PLD3 (5'-3' exonuclease PLD3), Bos taurus

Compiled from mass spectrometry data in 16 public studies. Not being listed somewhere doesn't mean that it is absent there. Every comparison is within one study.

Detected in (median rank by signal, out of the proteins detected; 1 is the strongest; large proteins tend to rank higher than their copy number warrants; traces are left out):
- anterior pituitary	rank 170 of 3800 (1 study)
- vitreous humor	rank 270 of 1200 (1 study)
- rumen wall	rank 270 of 560 (1 study)
- granulosa cells	rank 810 of 4100 (1 study)
- blastocyst	rank 680 of 2200 (2 studies, 610 to 760)
- myoblasts	rank 1000 of 4800 (1 study)
- corpus luteum	rank 790 of 1700 (1 study)
- cumulus cells	rank 910 of 2100 (1 study)
- endometrial epithelial cells	rank 860 of 1700 (1 study)
- testis	rank 1500 of 4400 (1 study)
- peripheral blood lymphocytes	rank 1000 of 1900 (1 study)
- arcuate nucleus	rank 1700 of 4300 (1 study)
- MDBK cells	rank 1400 of 3100 (1 study)
- kidney	rank 1900 of 5200 (1 study)
- MDBK cells (Bos taurus with Caprine alphaherpesvirus 1)	rank 1500 of 3100 (1 study)
- rumen epithelium	rank 1800 of 3000 (1 study)

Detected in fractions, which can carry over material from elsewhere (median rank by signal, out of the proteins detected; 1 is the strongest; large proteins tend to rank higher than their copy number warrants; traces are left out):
- vitreous humor, extracellular vesicles	rank 150 of 970 (1 study)

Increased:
- primary bovine myoblast lines derived from skeletal muscle and expanded in culture; conventional differentiation medium vs undifferentiated myoblasts in myoblast medium: 2× (n=2)

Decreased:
- anterior pituitary gland of 21-week-old Angus heifer calves; high plane of nutrition vs moderate plane of nutrition: 1.6× (n=12)
- peripheral blood lymphocytes of cows whose calves had bovine neonatal pancytopenia (immune deviant phenotype); pokeweed mitogen (48 h) vs unstimulated, in BNP immune deviant cows: 6.5× (n=2)